== yjcM – Uncharacterized protein YjcM, Bacillus subtilis ==

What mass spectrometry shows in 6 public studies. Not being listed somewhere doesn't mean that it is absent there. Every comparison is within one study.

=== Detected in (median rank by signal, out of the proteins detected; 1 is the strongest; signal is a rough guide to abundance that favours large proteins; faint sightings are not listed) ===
- cultured cells [no. 1100 of 1800 (3 studies, 790 to 1500)]
- pellicle biofilm [no. 1300 of 2500 (1 study)]

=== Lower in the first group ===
- 1 mM diamide for 1 h vs untreated control, in cytosolic proteins of Bacillus subtilis 168 trp+ grown in Belitsky minimal medium: 4.3x (n=3)
- 3% ethanol (60 min) vs untreated, in rsbRA/rsbS stop-codon strain, in Bacillus subtilis PY79 cells with stop codons in rsbRA and rsbS and deletion of other stressosome components: quantified only in Stop untreated (n=3)
- transition phase vs late exponential phase, wild type, in Bacillus subtilis 168 cells grown in LB: 2.2x (n=4)
- ymcA deletion vs wild type, late exponential phase, in Bacillus subtilis 168 cells grown in LB: 3.4x (n=4)